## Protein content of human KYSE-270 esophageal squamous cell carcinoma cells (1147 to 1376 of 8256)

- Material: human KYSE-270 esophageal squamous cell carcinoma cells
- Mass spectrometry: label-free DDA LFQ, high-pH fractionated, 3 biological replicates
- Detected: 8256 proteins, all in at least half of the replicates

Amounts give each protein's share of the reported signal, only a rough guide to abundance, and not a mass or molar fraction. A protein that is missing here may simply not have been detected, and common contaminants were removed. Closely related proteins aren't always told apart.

| gene | accession | name | share (%) |
| --- | --- | --- | --- |
| KIF4A | O95239 | Chromosome-associated kinesin KIF4A | 0.016 |
| DAZAP1 | Q96EP5 | DAZ-associated protein 1 | 0.016 |
| EEF1B2 | P24534 | Elongation factor 1-beta | 0.016 |
| HPDL | Q96IR7 | 4-hydroxyphenylpyruvate dioxygenase-like protein | 0.016 |
| YARS1 | P54577 | Tyrosine--tRNA ligase, cytoplasmic | 0.016 |
| MCCC2 | Q9HCC0 | Methylcrotonoyl-CoA carboxylase beta chain, mitochondrial | 0.016 |
| YME1L1 | Q96TA2 | ATP-dependent zinc metalloprotease YME1L1 | 0.016 |
| CUL4B | Q13620 | Cullin-4B | 0.016 |
| DFFA | O00273 | DNA fragmentation factor subunit alpha | 0.016 |
| NDUFS2 | O75306 | NADH dehydrogenase [ubiquinone] iron-sulfur protein 2, mitochondrial | 0.016 |
| SUN1 | O94901 | SUN domain-containing protein 1 | 0.016 |
| PALM2AKAP2 | Q9Y2D5 | PALM2-AKAP2 fusion protein | 0.016 |
| RBM10 | P98175 | RNA-binding protein 10 | 0.016 |
| COX6C | P09669 | Cytochrome c oxidase subunit 6C | 0.016 |
| SRP9 | P49458 | Signal recognition particle 9 kDa protein | 0.016 |
| CPNE3 | O75131 | Copine-3 | 0.016 |
| EIF3E | P60228 | Eukaryotic translation initiation factor 3 subunit E | 0.016 |
| DNAJC11 | Q9NVH1 | DnaJ homolog subfamily C member 11 | 0.016 |
| SF3A2 | Q15428 | Splicing factor 3A subunit 2 | 0.016 |
| KRR1 | Q13601 | KRR1 small subunit processome component homolog | 0.016 |
| UBAP2L | Q14157 | Ubiquitin-associated protein 2-like | 0.016 |
| CSTF3 | Q12996 | Cleavage stimulation factor subunit 3 | 0.016 |
| PDS5A | Q29RF7 | Sister chromatid cohesion protein PDS5 homolog A | 0.016 |
| PEBP1 | P30086 | Phosphatidylethanolamine-binding protein 1 | 0.016 |
| RFC1 | P35251 | Replication factor C subunit 1 | 0.016 |
| GOLGA4 | Q13439 | Golgin subfamily A member 4 | 0.016 |
| BTF3 | P20290 | Transcription factor BTF3 | 0.016 |
| EPHA2 | P29317 | Ephrin type-A receptor 2 | 0.016 |
| DDX6 | P26196 | Probable ATP-dependent RNA helicase DDX6 | 0.016 |
| ATP2C1 | P98194 | Calcium-transporting ATPase type 2C member 1 | 0.015 |
| JRKL | Q9Y4A0 | Jerky protein homolog-like | 0.015 |
| HNRNPH2 | P55795 | Heterogeneous nuclear ribonucleoprotein H2 | 0.015 |
| NUP62 | P37198 | Nuclear pore glycoprotein p62 | 0.015 |
| ARPC4 | P59998 | Actin-related protein 2/3 complex subunit 4 | 0.015 |
| AHNAK2 | Q8IVF2 | Protein AHNAK2 | 0.015 |
| SPTLC1 | O15269 | Serine palmitoyltransferase 1 | 0.015 |
| GOLIM4 | O00461 | Golgi integral membrane protein 4 | 0.015 |
| KIF2C | Q99661 | Kinesin-like protein KIF2C | 0.015 |
| PPT1 | P50897 | Palmitoyl-protein thioesterase 1 | 0.015 |
| ACOX1 | Q15067 | Peroxisomal acyl-coenzyme A oxidase 1 | 0.015 |
| ANKLE2 | Q86XL3 | Ankyrin repeat and LEM domain-containing protein 2 | 0.015 |
| LAP3 | P28838 | Cytosol aminopeptidase | 0.015 |
| EXOSC6 | Q5RKV6 | Exosome complex component MTR3 | 0.015 |
| BZW2 | Q9Y6E2 | eIF5-mimic protein 1 | 0.015 |
| DECR1 | Q16698 | 2,4-dienoyl-CoA reductase [(3E)-enoyl-CoA-producing], mitochondrial | 0.015 |
| DNAJC3 | Q13217 | DnaJ homolog subfamily C member 3 | 0.015 |
| TOMM34 | Q15785 | Mitochondrial import receptor subunit TOM34 | 0.015 |
| UTP6 | Q9NYH9 | U3 small nucleolar RNA-associated protein 6 homolog | 0.015 |
| XPO5 | Q9HAV4 | Exportin-5 | 0.015 |
| MCU | Q8NE86 | Calcium uniporter protein, mitochondrial | 0.015 |
| PROM1 | O43490 | Prominin-1 | 0.015 |
| PSMB5 | P28074 | Proteasome subunit beta type-5 | 0.015 |
| VDAC3 | Q9Y277 | Non-selective voltage-gated ion channel VDAC3 | 0.015 |
| NCAPG | Q9BPX3 | Condensin complex subunit 3 | 0.015 |
| AAAS | Q9NRG9 | Aladin | 0.015 |
| UBXN7 | O94888 | UBX domain-containing protein 7 | 0.015 |
| NDUFA10 | O95299 | NADH dehydrogenase [ubiquinone] 1 alpha subcomplex subunit 10, mitochondrial | 0.015 |
| POLDIP3 | Q9BY77 | Polymerase delta-interacting protein 3 | 0.015 |
| SUPV3L1 | Q8IYB8 | ATP-dependent RNA helicase SUPV3L1, mitochondrial | 0.015 |
| NHP2 | Q9NX24 | H/ACA ribonucleoprotein complex subunit 2 | 0.015 |
| SRPRA | P08240 | Signal recognition particle receptor subunit alpha | 0.015 |
| PTRH2 | Q9Y3E5 | Peptidyl-tRNA hydrolase 2, mitochondrial | 0.015 |
| LRRC40 | Q9H9A6 | Leucine-rich repeat-containing protein 40 | 0.015 |
| ANXA11 | P50995 | Annexin A11 | 0.015 |
| MDH1 | P40925 | Malate dehydrogenase, cytoplasmic | 0.015 |
| PLIN3 | O60664 | Perilipin-3 | 0.015 |
| PREP | P48147 | Prolyl endopeptidase | 0.015 |
| RNMT | O43148 | mRNA cap guanine-N(7) methyltransferase | 0.015 |
| KIDINS220 | Q9ULH0 | Kinase D-interacting substrate of 220 kDa | 0.015 |
| FBLL1 | A6NHQ2 | RNA 2'-O-methyltransferase FBLL1 | 0.015 |
| RPL29 | P47914 | Large ribosomal subunit protein eL29 | 0.015 |
| BAIAP2 | Q9UQB8 | BAR/IMD domain-containing adapter protein 2 | 0.015 |
| ITPR3 | Q14573 | Inositol 1,4,5-trisphosphate-gated calcium channel ITPR3 | 0.015 |
| WDR18 | Q9BV38 | WD repeat-containing protein 18 | 0.015 |
| UQCRH | P07919 | Cytochrome b-c1 complex subunit 6, mitochondrial | 0.015 |
| CDC73 | Q6P1J9 | Parafibromin | 0.015 |
| EEF1A2 | Q05639 | Elongation factor 1-alpha 2 | 0.015 |
| WARS2 | Q9UGM6 | Tryptophan--tRNA ligase, mitochondrial | 0.015 |
| THOC6 | Q86W42 | THO complex subunit 6 | 0.015 |
| FKBP2 | P26885 | Peptidyl-prolyl cis-trans isomerase FKBP2 | 0.015 |
| NIPBL | Q6KC79 | Nipped-B-like protein | 0.015 |
| RAB10 | P61026 | Ras-related protein Rab-10 | 0.015 |
| SMC6 | Q96SB8 | Structural maintenance of chromosomes protein 6 | 0.015 |
| CLUH | O75153 | Clustered mitochondria protein homolog | 0.015 |
| CENPF | P49454 | Centromere protein F | 0.015 |
| MYL6 | P60660 | Myosin light polypeptide 6 | 0.015 |
| PFKM | P08237 | ATP-dependent 6-phosphofructokinase, muscle type | 0.015 |
| ATP6V1B2 | P21281 | V-type proton ATPase subunit B, brain isoform | 0.015 |
| TMED5 | Q9Y3A6 | Transmembrane emp24 domain-containing protein 5 | 0.015 |
| EWSR1 | Q01844 | RNA-binding protein EWS | 0.015 |
| LAMA5 | O15230 | Laminin subunit alpha-5 | 0.015 |
| SOD1 | P00441 | Superoxide dismutase [Cu-Zn] | 0.015 |
| ITPR1 | Q14643 | Inositol 1,4,5-trisphosphate-gated calcium channel ITPR1 | 0.015 |
| MAPK1 | P28482 | Mitogen-activated protein kinase 1 | 0.014 |
| EIF3M | Q7L2H7 | Eukaryotic translation initiation factor 3 subunit M | 0.014 |
| TRRAP | Q9Y4A5 | Transformation/transcription domain-associated protein | 0.014 |
| SPCS2 | Q15005 | Signal peptidase complex subunit 2 | 0.014 |
| ALDH9A1 | P49189 | 4-trimethylaminobutyraldehyde dehydrogenase | 0.014 |
| MAVS | Q7Z434 | Mitochondrial antiviral-signaling protein | 0.014 |
| ZC3H4 | Q9UPT8 | Zinc finger CCCH domain-containing protein 4 | 0.014 |
| CUL1 | Q13616 | Cullin-1 | 0.014 |
| GRSF1 | Q12849 | G-rich sequence factor 1 | 0.014 |
| DUT | P33316 | Deoxyuridine 5'-triphosphate nucleotidohydrolase, mitochondrial | 0.014 |
| ZNF207 | O43670 | BUB3-interacting and GLEBS motif-containing protein ZNF207 | 0.014 |
| CLIC1 | O00299 | Chloride intracellular channel protein 1 | 0.014 |
| EIF2AK2 | P19525 | Interferon-induced, double-stranded RNA-activated protein kinase | 0.014 |
| B2M | P61769 | Beta-2-microglobulin | 0.014 |
| STT3A | P46977 | Dolichyl-diphosphooligosaccharide--protein glycosyltransferase subunit STT3A | 0.014 |
| ARCN1 | P48444 | Coatomer subunit delta | 0.014 |
| LEMD3 | Q9Y2U8 | Inner nuclear membrane protein Man1 | 0.014 |
| HACD3 | Q9P035 | Very-long-chain (3R)-3-hydroxyacyl-CoA dehydratase 3 | 0.014 |
| CYFIP1 | Q7L576 | Cytoplasmic FMR1-interacting protein 1 | 0.014 |
| G6PD | P11413 | Glucose-6-phosphate 1-dehydrogenase | 0.014 |
| IVD | P26440 | Isovaleryl-CoA dehydrogenase, mitochondrial | 0.014 |
| PALS2 | Q9NZW5 | Protein PALS2 | 0.014 |
| NUP210 | Q8TEM1 | Nuclear pore membrane glycoprotein 210 | 0.014 |
| CPSF2 | Q9P2I0 | Cleavage and polyadenylation specificity factor subunit 2 | 0.014 |
| WDR46 | O15213 | WD repeat-containing protein 46 | 0.014 |
| MYO18A | Q92614 | Unconventional myosin-XVIIIa | 0.014 |
| USP10 | Q14694 | Ubiquitin carboxyl-terminal hydrolase 10 | 0.014 |
| DNAJA1 | P31689 | DnaJ homolog subfamily A member 1 | 0.014 |
| TOR1AIP1 | Q5JTV8 | Torsin-1A-interacting protein 1 | 0.014 |
| BYSL | Q13895 | Bystin | 0.014 |
| GCDH | Q92947 | Glutaryl-CoA dehydrogenase, mitochondrial | 0.014 |
| TUBB6 | Q9BUF5 | Tubulin beta-6 chain | 0.014 |
| L1CAM | P32004 | Neural cell adhesion molecule L1 | 0.014 |
| ANXA7 | P20073 | Annexin A7 | 0.014 |
| POLR1C | O15160 | DNA-directed RNA polymerases I and III subunit RPAC1 | 0.014 |
| RPL28 | P46779 | Large ribosomal subunit protein eL28 | 0.014 |
| ESYT2 | A0FGR8 | Extended synaptotagmin-2 | 0.014 |
| DIDO1 | Q9BTC0 | Death-inducer obliterator 1 | 0.014 |
| STMN1 | P16949 | Stathmin | 0.014 |
| PSME1 | Q06323 | Proteasome activator complex subunit 1 | 0.014 |
| VCPIP1 | Q96JH7 | Deubiquitinating protein VCPIP1 | 0.014 |
| PYGB | P11216 | Glycogen phosphorylase, brain form | 0.014 |
| POLDIP2 | Q9Y2S7 | Polymerase delta-interacting protein 2 | 0.014 |
| PCM1 | Q15154 | Pericentriolar material 1 protein | 0.014 |
| CHD1 | O14646 | Chromodomain-helicase-DNA-binding protein 1 | 0.014 |
| SDHB | P21912 | Succinate dehydrogenase [ubiquinone] iron-sulfur subunit, mitochondrial | 0.014 |
| RPS24 | P62847 | Small ribosomal subunit protein eS24 | 0.014 |
| LAD1 | O00515 | Ladinin-1 | 0.014 |
| ZC3H11A | O75152 | Zinc finger CCCH domain-containing protein 11A | 0.014 |
| NUDC | Q9Y266 | Nuclear migration protein nudC | 0.014 |
| DPF2 | Q92785 | Zinc finger protein ubi-d4 | 0.014 |
| LGALS3 | P17931 | Galectin-3 | 0.014 |
| CHCHD3 | Q9NX63 | MICOS complex subunit MIC19 | 0.014 |
| SMARCE1 | Q969G3 | SWI/SNF-related matrix-associated actin-dependent regulator of chromatin subfamily E member 1 | 0.014 |
| FASTKD2 | Q9NYY8 | FAST kinase domain-containing protein 2, mitochondrial | 0.014 |
| ZMPSTE24 | O75844 | CAAX prenyl protease 1 homolog | 0.014 |
| TTC4 | O95801 | Tetratricopeptide repeat protein 4 | 0.014 |
| FAU | P62861 | Ubiquitin-like FUBI-ribosomal protein eS30 fusion protein | 0.014 |
| AKR1A1 | P14550 | Aldo-keto reductase family 1 member A1 | 0.014 |
| SEC22B | O75396 | Vesicle-trafficking protein SEC22b | 0.014 |
| NDUFV2 | P19404 | NADH dehydrogenase [ubiquinone] flavoprotein 2, mitochondrial | 0.014 |
| RPP25L | Q8N5L8 | Ribonuclease P protein subunit p25-like protein | 0.014 |
| VAT1 | Q99536 | Synaptic vesicle membrane protein VAT-1 homolog | 0.014 |
| RAB8A | P61006 | Ras-related protein Rab-8A | 0.014 |
| PTGES2 | Q9H7Z7 | Prostaglandin E synthase 2 | 0.014 |
| RBM27 | Q9P2N5 | RNA-binding protein 27 | 0.014 |
| LYN | P07948 | Tyrosine-protein kinase Lyn | 0.014 |
| DOCK7 | Q96N67 | Dedicator of cytokinesis protein 7 | 0.014 |
| PRXL2A | Q9BRX8 | Peroxiredoxin-like 2A | 0.014 |
| NSDHL | Q15738 | Sterol-4-alpha-carboxylate 3-dehydrogenase, decarboxylating | 0.014 |
| ETHE1 | O95571 | Persulfide dioxygenase ETHE1, mitochondrial | 0.014 |
| UQCRB | P14927 | Cytochrome b-c1 complex subunit 7 | 0.014 |
| ATRX | P46100 | Transcriptional regulator ATRX | 0.014 |
| MARCKSL1 | P49006 | MARCKS-related protein | 0.014 |
| DDX39A | O00148 | ATP-dependent RNA helicase DDX39A | 0.014 |
| OCIAD1 | Q9NX40 | OCIA domain-containing protein 1 | 0.014 |
| BCAP31 | P51572 | B-cell receptor-associated protein 31 | 0.013 |
| SLTM | Q9NWH9 | SAFB-like transcription modulator | 0.013 |
| RBM34 | P42696 | RNA-binding protein 34 | 0.013 |
| CDH1 | P12830 | Cadherin-1 | 0.013 |
| MRPS7 | Q9Y2R9 | Small ribosomal subunit protein uS7m | 0.013 |
| THOC1 | Q96FV9 | THO complex subunit 1 | 0.013 |
| TACO1 | Q9BSH4 | Translational activator of cytochrome c oxidase 1 | 0.013 |
| PHF3 | Q92576 | PHD finger protein 3 | 0.013 |
| PFKL | P17858 | ATP-dependent 6-phosphofructokinase, liver type | 0.013 |
| SRP72 | O76094 | Signal recognition particle subunit SRP72 | 0.013 |
| CRYBG1 | Q9Y4K1 | Beta/gamma crystallin domain-containing protein 1 | 0.013 |
| PKP1 | Q13835 | Plakophilin-1 | 0.013 |
| SEC24C | P53992 | Protein transport protein Sec24C | 0.013 |
| S100A11 | P31949 | Protein S100-A11 | 0.013 |
| RPRD2 | Q5VT52 | Regulation of nuclear pre-mRNA domain-containing protein 2 | 0.013 |
| SEC11A | P67812 | Signal peptidase complex catalytic subunit SEC11A | 0.013 |
| NUP85 | Q9BW27 | Nuclear pore complex protein Nup85 | 0.013 |
| FKBP10 | Q96AY3 | Peptidyl-prolyl cis-trans isomerase FKBP10 | 0.013 |
| GTF2F2 | P13984 | General transcription factor IIF subunit 2 | 0.013 |
| HM13 | Q8TCT9 | Signal peptide peptidase | 0.013 |
| ADGRE5 | P48960 | Adhesion G protein-coupled receptor E5 | 0.013 |
| SSR4 | P51571 | Translocon-associated protein subunit delta | 0.013 |
| CDV3 | Q9UKY7 | Protein CDV3 homolog | 0.013 |
| LBR | Q14739 | Delta(14)-sterol reductase LBR | 0.013 |
| APRT | P07741 | Adenine phosphoribosyltransferase | 0.013 |
| RAP2B | P61225 | Ras-related protein Rap-2b | 0.013 |
| TXLNA | P40222 | Alpha-taxilin | 0.013 |
| PBXIP1 | Q96AQ6 | Pre-B-cell leukemia transcription factor-interacting protein 1 | 0.013 |
| NMT1 | P30419 | Glycylpeptide N-tetradecanoyltransferase 1 | 0.013 |
| YARS2 | Q9Y2Z4 | Tyrosine--tRNA ligase, mitochondrial | 0.013 |
| ZC3HAV1 | Q7Z2W4 | Zinc finger CCCH-type antiviral protein 1 | 0.013 |
| SEC16A | O15027 | Protein transport protein Sec16A | 0.013 |
| DNAJA3 | Q96EY1 | DnaJ homolog subfamily A member 3, mitochondrial | 0.013 |
| MRPL19 | P49406 | Large ribosomal subunit protein bL19m | 0.013 |
| DDX41 | Q9UJV9 | Probable ATP-dependent RNA helicase DDX41 | 0.013 |
| PPFIBP1 | Q86W92 | Liprin-beta-1 | 0.013 |
| LSM2 | Q9Y333 | U6 snRNA-associated Sm-like protein LSm2 | 0.013 |
| PDCD5 | O14737 | Programmed cell death protein 5 | 0.013 |
| NAA15 | Q9BXJ9 | N-alpha-acetyltransferase 15, NatA auxiliary subunit | 0.013 |
| FKBP3 | Q00688 | Peptidyl-prolyl cis-trans isomerase FKBP3 | 0.013 |
| TMEM214 | Q6NUQ4 | Transmembrane protein 214 | 0.013 |
| PSMB8 | P28062 | Proteasome subunit beta type-8 | 0.013 |
| NOL8 | Q76FK4 | Nucleolar protein 8 | 0.013 |
| RRP1 | P56182 | Ribosomal RNA processing protein 1 homolog A | 0.013 |
| ZW10 | O43264 | Centromere/kinetochore protein zw10 homolog | 0.013 |
| RRM1 | P23921 | Ribonucleoside-diphosphate reductase large subunit | 0.013 |
| PSMA2 | P25787 | Proteasome subunit alpha type-2 | 0.013 |
| CPSF3 | Q9UKF6 | Cleavage and polyadenylation specificity factor subunit 3 | 0.013 |
| SNAP23 | O00161 | Synaptosomal-associated protein 23 | 0.013 |
| WDR5 | P61964 | WD repeat-containing protein 5 | 0.013 |
| TIA1 | P31483 | Cytotoxic granule associated RNA binding protein TIA1 | 0.013 |
| RALA | P11233 | Ras-related protein Ral-A | 0.013 |
| RER1 | O15258 | Protein RER1 | 0.013 |
| ATP5ME | P56385 | ATP synthase F(0) complex subunit e, mitochondrial | 0.013 |
| NUP88 | Q99567 | Nuclear pore complex protein Nup88 | 0.013 |
| NVL | O15381 | Nuclear valosin-containing protein-like | 0.013 |
| SLC25A12 | O75746 | Electrogenic aspartate/glutamate antiporter SLC25A12, mitochondrial | 0.013 |
| SUGT1 | Q9Y2Z0 | Protein SGT1 homolog | 0.013 |
| EXOSC3 | Q9NQT5 | Exosome complex component RRP40 | 0.013 |
| MTX1 | Q13505 | Metaxin-1 | 0.013 |
| NOP53 | Q9NZM5 | Ribosome biogenesis protein NOP53 | 0.013 |